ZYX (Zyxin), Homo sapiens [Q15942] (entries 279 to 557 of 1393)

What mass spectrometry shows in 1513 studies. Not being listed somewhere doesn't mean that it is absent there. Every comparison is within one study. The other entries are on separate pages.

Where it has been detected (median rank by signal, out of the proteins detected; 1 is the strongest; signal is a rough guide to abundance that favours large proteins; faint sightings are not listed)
- colorectal adenoma — rank 620 of 5200 (2 studies, 560 to 680)
- carotid atherosclerotic plaque — rank 480 of 3000 (2 studies, 270 to 680)
- RD cells — rank 760 of 7700 (2 studies, 380 to 1100)
- HSB-2 cells — rank 500 of 3300 (1 study)
- left atrium — rank 640 of 5300 (1 study)
- medulla-derived Silk-Ovarioids — rank 210 of 580 (1 study)
- lung alveoli — rank 360 of 1700 (1 study)
- bone marrow leukemic blasts — rank 410 of 2200 (1 study)
- H1688 cells — rank 410 of 2200 (1 study)
- cortex-derived Silk-Ovarioids — rank 210 of 580 (1 study)
- circulating osteoprogenitor cells — rank 470 of 2900 (1 study)
- induced hepatocytes — rank 680 of 5900 (1 study)
- MCF10A cells — rank 520 of 3400 (11 studies, middle half 470 to 1300)
- iPSC-derived microglia — rank 620 of 4800 (4 studies, 380 to 1100)
- thrombus — rank 380 of 1800 (2 studies, 280 to 480)
- fibroblasts (Homo sapiens with human cytomegalovirus) — rank 730 of 6600 (1 study)
- colorectal tumor — rank 570 of 4000 (5 studies, 400 to 1800)
- AGS cells — rank 660 of 5300 (3 studies, 540 to 750)
- myotubes — rank 460 of 2500 (3 studies, 170 to 480)
- ovarian carcinoma — rank 600 of 4400 (1 study)
- trophoblast stem cells — rank 660 of 5200 (2 studies, 530 to 790)
- thymus — rank 510 of 3100 (1 study)
- thoracic aorta — rank 760 of 6800 (1 study)
- keratinocytes — rank 590 of 4100 (6 studies, 450 to 750)
- GAMG cells — rank 770 of 7000 (2 studies, 380 to 1200)
- naive T cells — rank 680 of 5400 (1 study)
- gingival crevicular fluid (Homo sapiens with microbial community) — rank 460 of 2500 (1 study)
- HEK293A cells — rank 610 of 4400 (1 study)
- SNU-387 cells — rank 740 of 6300 (2 studies, 340 to 1100)
- LN-229 cells — rank 500 of 2900 (1 study)
- fibroblasts (Homo sapiens with Human betaherpesvirus 5) — rank 780 of 6900 (1 study)
- T24 cells — rank 630 of 4400 (4 studies, 79 to 1600)
- NCI-H2030 cells — rank 710 of 5600 (2 studies, 500 to 920)
- skeletal muscle myotubes — rank 560 of 3400 (2 studies, 400 to 720)
- U2OS cells — rank 680 of 5000 (19 studies, middle half 620 to 790)
- U937 cells — rank 700 of 5400 (6 studies, 280 to 1400)
- MEG-01 cells — rank 820 of 7300 (2 studies, 180 to 1500)
- bronchoalveolar lavage fluid — rank 430 of 2000 (3 studies, 340 to 1400)
- OPM-2 cells — rank 880 of 8100 (1 study)
- Huh7 cells (Homo sapiens with Zika virus) — rank 410 of 1800 (1 study)
- CD8+ T cells — rank 470 of 2400 (4 studies, 330 to 1200)
- cultured breast cell line — rank 810 of 6900 (1 study)
- U1 cells (Homo sapiens with Human immunodeficiency virus 1) — rank 780 of 6400 (1 study)
- medulloblastoma — rank 860 of 7700 (2 studies, 720 to 1000)
- iPSC-derived astrocytes — rank 810 of 6800 (4 studies, 150 to 1100)
- MD55A3 cells — rank 860 of 7700 (1 study)
- MNT-1 cells — rank 750 of 5800 (2 studies, 460 to 1000)
- Mono-Mac-6 cells — rank 770 of 6000 (1 study)
- SK-MEL-2 cells — rank 810 of 6600 (1 study)
- OV81.2 cells — rank 840 of 7200 (1 study)
- A549-ACE2 cells (Homo sapiens with Severe acute respiratory syndrome-related coronavirus) — rank 750 of 5700 (1 study)
- HFE145 cells — rank 490 of 2400 (1 study)
- NCI-H1975 cells — rank 740 of 5500 (2 studies, 680 to 800)
- SUM159PT cells — rank 750 of 5600 (6 studies, 360 to 1300)
- neural stem cells — rank 920 of 8400 (2 studies, 550 to 1300)
- LS180 cells — rank 1100 of 11000 (1 study)
- monocytes (Homo sapiens with Zika virus) — rank 540 of 2800 (1 study)
- 1321N1 cells — rank 1100 of 11000 (1 study)
- A549 cells (Homo sapiens with Influenza B virus) — rank 750 of 5300 (1 study)
- HPAC cells — rank 500 of 2400 (3 studies, 410 to 620)
- cytotrophoblast progenitor cells — rank 560 of 2900 (1 study)
- cancer cell lines — rank 860 of 6900 (2 studies, 510 to 1200)
- JHOC-5 cells — rank 860 of 6900 (2 studies, 820 to 890)
- SGBS preadipocytes — rank 530 of 2600 (1 study)
- BEAS-2B cells — rank 750 of 5100 (2 studies, 640 to 850)
- MM6 cells — rank 800 of 5900 (1 study)
- limbal epithelial stem cells — rank 670 of 4100 (1 study)
- gastric tumor stroma — rank 410 of 1500 (1 study)
- H1792 cells — rank 560 of 2900 (1 study)
- osteosarcoma cells — rank 880 of 7100 (1 study)
- SNU-C5 cells — rank 940 of 8000 (1 study)
- SNU-C5 cells (Homo sapiens with Escherichia coli) — rank 1000 of 9100 (1 study)
- pleura — rank 780 of 5500 (1 study)
- iPSC-derived retinal pigment epithelium — rank 910 of 7600 (1 study)
- Caki-2 cells — rank 600 of 3300 (1 study)
- OCI cells — rank 570 of 2900 (1 study)
- PNT1A cells — rank 770 of 5300 (1 study)
- SK-OV-3 cells — rank 620 of 3400 (6 studies, 230 to 1900)
- Huh7 cells (Homo sapiens with Poliovirus) — rank 450 of 1800 (1 study)
- RMG-1 cells — rank 540 of 2500 (1 study)
- MDA-MB-435 cells — rank 480 of 2000 (1 study)
- HL-60 cells — rank 730 of 4600 (6 studies, 570 to 1400)
- CD4+ T cells — rank 780 of 5200 (4 studies, 300 to 3200)
- pericytes — rank 880 of 6500 (1 study)
- MCF7 and T47D cells — rank 940 of 7400 (1 study)
- OVCAR-8 cells — rank 850 of 6000 (3 studies, 540 to 990)
- oral squamous cell carcinoma — rank 740 of 4600 (1 study)
- ERα-CALUX cells — rank 760 of 4700 (1 study)
- ML-2 cells — rank 840 of 5800 (1 study)
- NIH:OVCAR-3 cells — rank 780 of 4900 (1 study)
- HaCaT cells (Homo sapiens with Human alphaherpesvirus 1) — rank 850 of 5800 (1 study)
- activated CD4+ T cells — rank 660 of 3400 (1 study)
- MIA PaCa-2 cells — rank 800 of 5100 (13 studies, middle half 710 to 1100)
- HMy2.C1R cells — rank 990 of 7700 (1 study)
- intestinal epithelial cell monolayers — rank 840 of 5500 (1 study)
- pancreatic cancer cells — rank 950 of 7000 (2 studies, 570 to 1300)
- MO3.13 cells — rank 490 of 1800 (4 studies, 190 to 960)
- intestine — rank 530 of 2200 (1 study)
- ovarian clear cell carcinoma cells — rank 900 of 6100 (1 study)
- induced regulatory T cells — rank 680 of 3500 (1 study)
- colon — rank 760 of 4300 (8 studies, middle half 730 to 940)
- Hep3B2.1-7 cells — rank 940 of 6600 (1 study)
- synovial membrane — rank 970 of 7000 (1 study)
- pancreatic neuroendocrine neoplasm — rank 970 of 7000 (1 study)
- bladder cancer cell lines — rank 820 of 4900 (1 study)
- WM239A cells — rank 990 of 7200 (1 study)
- ChiPS4 cells — rank 730 of 3900 (1 study)
- BeWo b30 cells — rank 740 of 4000 (1 study)
- A549 cells — rank 920 of 6200 (32 studies, middle half 660 to 1300)
- pluripotent stem cells — rank 880 of 5600 (1 study)
- embryonic stem cells — rank 990 of 7100 (6 studies, 840 to 1400)
- IGROV1 cells — rank 850 of 5200 (1 study)
- NT2-D1 cells — rank 820 of 4800 (1 study)
- choroid plexus organoids — rank 940 of 6300 (1 study)
- CD8+ CAR-T cells — rank 950 of 6400 (1 study)
- placental villi (Homo sapiens with Zika virus) — rank 680 of 3200 (1 study)
- NCI-H292 cells — rank 540 of 2000 (1 study)
- Huh7 cells (Homo sapiens with Severe acute respiratory syndrome coronavirus 2) — rank 940 of 5900 (2 studies, 700 to 1200)
- valve interstitial cells — rank 1100 of 7600 (1 study)
- WI-38 cells — rank 620 of 2500 (1 study)
- cardiac organoids — rank 890 of 5200 (2 studies, 660 to 1100)
- LPS141 cells — rank 1000 of 6600 (1 study)
- SET-2 cells — rank 960 of 5900 (1 study)
- iPSC-derived cardiomyocytes — rank 840 of 4600 (8 studies, middle half 700 to 1300)
- KBM-7 cells — rank 1100 of 7500 (1 study)
- SK-BR-3 cells — rank 930 of 5600 (3 studies, 570 to 2500)
- brown adipocytes — rank 690 of 3100 (1 study)
- glioma stem cells — rank 1000 of 7000 (3 studies, 480 to 2100)
- SEM cells — rank 1100 of 8100 (1 study)
- right atrium — rank 910 of 5200 (2 studies, 830 to 990)
- tumor interstitial fluid — rank 600 of 2200 (1 study)
- A431/CCKBR cells — rank 750 of 3500 (1 study)
- UMRC-2 cells — rank 620 of 2400 (1 study)
- lung adenocarcinoma cells — rank 1100 of 7100 (2 studies, 540 to 1600)
- PEO1 cells — rank 1000 of 6300 (1 study)
- IMR-90 cells — rank 1100 of 7500 (1 study)
- NCM460 cells — rank 460 of 1300 (1 study)
- BJ fibroblasts — rank 630 of 2500 (1 study)
- peripheral blood leukemia cells — rank 950 of 5600 (3 studies, 680 to 980)
- SH-SY5Y cells — rank 1100 of 7100 (14 studies, middle half 820 to 1600)
- neural progenitor cells — rank 960 of 5700 (5 studies, 630 to 1700)
- prostate cancer cells — rank 970 of 5800 (2 studies, 45 to 1900)
- embryo — rank 440 of 1200 (1 study)
- QBI-293 cells — rank 1100 of 7000 (1 study)
- MFM223 and MDA-MB-231 cells — rank 1100 of 6900 (1 study)
- blood serum — rank 400 of 980 (2 studies, 390 to 420)
- RERF-LC-KJ cells — rank 740 of 3300 (1 study)
- HFFF2 cells (Homo sapiens with Human betaherpesvirus 5) — rank 1100 of 6800 (1 study)
- ReN-derived astrocytes — rank 630 of 2300 (1 study)
- epidermis of skin equivalent — rank 790 of 3700 (1 study)
- SCC61 cells — rank 750 of 3300 (1 study)
- olfactory mucosa — rank 760 of 3300 (1 study)
- H441 cells — rank 1100 of 7600 (3 studies, 930 to 1800)
- Calu-3 cells (Homo sapiens with Severe acute respiratory syndrome coronavirus 2) — rank 1100 of 7400 (4 studies, 820 to 1500)
- HCT-15 cells — rank 1000 of 5900 (2 studies, 260 to 1800)
- colon cancer cells — rank 1000 of 6100 (1 study)
- Huh1 cells — rank 1000 of 5900 (2 studies, 840 to 1200)
- SNU-475 cells — rank 420 of 1000 (1 study)
- LN-18 cells — rank 630 of 2300 (1 study)
- nasal secretions — rank 500 of 1400 (1 study)
- peripheral blood AML blasts — rank 990 of 5500 (1 study)
- H4 cells — rank 950 of 5100 (1 study)
- placental villi — rank 760 of 3200 (1 study)
- 451Lu cells — rank 840 of 4000 (1 study)
- maternal-fetal contact region — rank 470 of 1200 (1 study)
- subcutaneous adipose tissue — rank 750 of 3100 (4 studies, 410 to 2000)
- melanoma — rank 1200 of 7300 (3 studies, 870 to 1200)
- MDA-MB-436 cells — rank 550 of 1600 (1 study)
- sural nerve — rank 420 of 920 (1 study)
- hepatocyte-like cells — rank 790 of 3300 (1 study)
- cerebral organoids — rank 1000 of 5700 (8 studies, middle half 690 to 1600)
- SK-MEL-147 cells — rank 1300 of 8000 (1 study)
- HT-29 cells — rank 1200 of 7500 (5 studies, 690 to 2000)
- MDA-MB-231 cells — rank 910 of 4100 (38 studies, middle half 610 to 1200)
- A549 cells (Homo sapiens with Human adenovirus C serotype 5) — rank 1100 of 5600 (1 study)
- intracranial artery — rank 290 of 420 (1 study)
- SUIT-2 cells — rank 680 of 2300 (2 studies)
- Huh7 cells (Homo sapiens with SARS coronavirus) — rank 1100 of 6500 (1 study)
- DLD-1 cells — rank 880 of 3800 (9 studies, middle half 790 to 950)
- HaCaT cells — rank 900 of 3900 (7 studies, 520 to 1500)
- CD34+ bone marrow cells — rank 920 of 4100 (1 study)
- A375 cells — rank 1100 of 5800 (15 studies, middle half 890 to 1500)
- left atrial appendage — rank 670 of 2200 (1 study)
- Huh7 cells (Homo sapiens with MERS coronavirus) — rank 1200 of 6900 (1 study)
- UM-UC-3 cells — rank 930 of 4100 (2 studies, 720 to 1100)
- HCT116 cells — rank 1000 of 5100 (34 studies, middle half 760 to 1300)
- blood plasma — rank 350 of 560 (7 studies, 240 to 440)
- left ventricle — rank 1000 of 5000 (5 studies, 880 to 2000)
- VL-17A cells — rank 1200 of 6100 (1 study)
- primary hepatocytes — rank 1000 of 4900 (3 studies, 870 to 1200)
- alveolar type 2 epithelial cells — rank 750 of 2600 (1 study)
- mural thrombus — rank 620 of 1700 (1 study)
- PL45 cells — rank 740 of 2500 (1 study)
- NB1 cells — rank 1400 of 8300 (2 studies, 420 to 2300)
- SUIT-2.028 cells — rank 620 of 1700 (1 study)
- SW480 and SW620 cells — rank 910 of 3700 (1 study)
- granulosa cells — rank 950 of 4000 (4 studies, 590 to 1300)
- OKF6/TERT1 cells — rank 970 of 4100 (1 study)
- breast — rank 720 of 2300 (6 studies, 520 to 1800)
- AML cells — rank 1200 of 5800 (4 studies, 530 to 2400)
- BLM cells — rank 1300 of 7700 (1 study)
- cartilage chondrocytes — rank 840 of 3100 (1 study)
- colon mucosa — rank 930 of 3700 (4 studies, 520 to 1100)
- esophagus — rank 890 of 3400 (5 studies, 700 to 1500)
- PSN1 cells — rank 1400 of 8900 (1 study)
- HFE cells — rank 620 of 1700 (1 study)
- mitral valve — rank 660 of 1900 (2 studies, 250 to 1100)
- SK-HEP-1 cells — rank 920 of 3600 (1 study)
- SW480 cells — rank 1200 of 6500 (9 studies, middle half 980 to 1400)
- heart — rank 920 of 3500 (4 studies, 700 to 2800)
- transplanted colon organoids — rank 1100 of 4700 (1 study)
- lymph node perfusate — rank 600 of 1500 (1 study)
- HGEK-16 gingival keratinocytes (Homo sapiens with Aggregatibacter aphrophilus with Aggregatibacter actinomycetemcomitans) — rank 910 of 3300 (1 study)
- CHLA-266 cells — rank 820 of 2700 (1 study)
- breast tumor — rank 900 of 3200 (7 studies, 250 to 1700)
- Caco-2 cells (Homo sapiens with Severe acute respiratory syndrome coronavirus 2) — rank 1100 of 5100 (4 studies, 990 to 1800)
- A2780 cells — rank 1200 of 6100 (4 studies, 290 to 1800)
- gastric cancer cell lines — rank 1400 of 7500 (1 study)
- SD-1 cells — rank 1200 of 5700 (1 study)
- organotypic epidermis — rank 1300 of 6700 (1 study)
- Calu-3 cells — rank 1400 of 7400 (2 studies, 810 to 1900)
- A549 cells (Homo sapiens with Severe acute respiratory syndrome coronavirus 2) — rank 1000 of 4100 (4 studies, 710 to 1400)
- SW620 cells — rank 1100 of 5000 (6 studies, 810 to 3700)
- CFPAC-1 cells — rank 750 of 2200 (2 studies, 620 to 870)
- sputum — rank 810 of 2600 (1 study)
- HPAF-II cells — rank 840 of 2700 (3 studies, 730 to 2000)
- NCI-H838 cells — rank 910 of 3100 (1 study)
- interventricular septum — rank 1200 of 5400 (1 study)
- urothelial tumor cells — rank 990 of 3700 (1 study)
- skin tumor — rank 1300 of 6500 (1 study)
- adrenal medulla — rank 810 of 2400 (1 study)
- iPSC-derived cardiac cells — rank 1400 of 6800 (1 study)
- amniotic fluid cells — rank 850 of 2700 (1 study)
- A549 cells (Homo sapiens with Simian adenovirus Y25 with Severe acute respiratory syndrome coronavirus 2) — rank 1300 of 6400 (1 study)
- A431 cells — rank 1300 of 6200 (4 studies, 850 to 1900)
- distal colon — rank 650 of 1600 (1 study)
- anterior lens capsule — rank 1200 of 5500 (1 study)
- 293T cells (Homo sapiens with Severe acute respiratory syndrome coronavirus 2) — rank 1400 of 7600 (1 study)
- drain fluid — rank 630 of 1500 (1 study)
- surgical drain fluid — rank 680 of 1700 (1 study)
- neuroblastoma cells — rank 860 of 2700 (2 studies, 850 to 860)
- OCI-AML3 cells — rank 1100 of 4300 (3 studies, 800 to 1200)
- adrenal gland — rank 1400 of 6900 (2 studies, 750 to 2000)
- pancreatic stellate cells — rank 850 of 2600 (2 studies, 67 to 1600)
- vertebra — rank 1300 of 5700 (1 study)
- tonsil — rank 1000 of 3600 (2 studies, 750 to 1200)
- sonicate fluid — rank 720 of 1900 (2 studies, 400 to 1000)
- Patu-T cells — rank 880 of 2800 (1 study)
- articular chondrocytes — rank 1100 of 4000 (2 studies, 290 to 1800)
- HGEK-16 gingival keratinocytes (Homo sapiens with Aggregatibacter actinomycetemcomitans) — rank 970 of 3300 (1 study)
- HGEK-16 gingival keratinocytes (Homo sapiens with Aggregatibacter aphrophilus) — rank 970 of 3300 (1 study)
- Huh-7 Lunet cells — rank 880 of 2700 (1 study)
- cortical organoids — rank 1200 of 4900 (4 studies, 480 to 1200)
- A549-hACE2 cells (Homo sapiens with Severe acute respiratory syndrome coronavirus 2) — rank 1400 of 6700 (1 study)
- iPS cells — rank 980 of 3400 (5 studies, 430 to 1100)
- T-REx-293 cells — rank 1400 of 7100 (2 studies, 1100 to 1700)
- iPSC-derived midbrain dopaminergic neurons — rank 1400 of 6800 (2 studies, 1100 to 1700)
- appendix — rank 760 of 2000 (1 study)
- proximal colon — rank 670 of 1600 (1 study)
- HFF cells infected with parasites (Toxoplasma gondii with Homo sapiens) — rank 1100 of 4000 (1 study)
- duodenum — rank 590 of 1200 (1 study)
- HEK293T cells — rank 1200 of 4900 (49 studies, middle half 750 to 1900)
- intermediate monocytes — rank 1100 of 4100 (1 study)
- iris — rank 910 of 2800 (1 study)
- pluripotent stem cell-derived neurons — rank 1100 of 4100 (1 study)
- pancreatic tumor epithelium — rank 970 of 3200 (1 study)
- lymph node — rank 780 of 2000 (1 study)
- colon goblet cells — rank 1400 of 6800 (1 study)
- stem cell-derived islets — rank 1200 of 4700 (1 study)
- 143B cells — rank 1200 of 4500 (1 study)
- ABC-1 cells — rank 1000 of 3300 (1 study)
- metastatic tumor — rank 800 of 2100 (1 study)
- arterial media — rank 450 of 670 (1 study)
- visceral adipose tissue — rank 840 of 2300 (3 studies, 460 to 1100)
- AsPC-1 cells — rank 1100 of 4000 (3 studies, 800 to 1400)
- hepatic progenitor cells — rank 1000 of 3400 (1 study)
- A549-hACE2 cells — rank 1500 of 6700 (1 study)
- seminal vesicle — rank 760 of 1800 (1 study)
- H1944 cells — rank 920 of 2700 (1 study)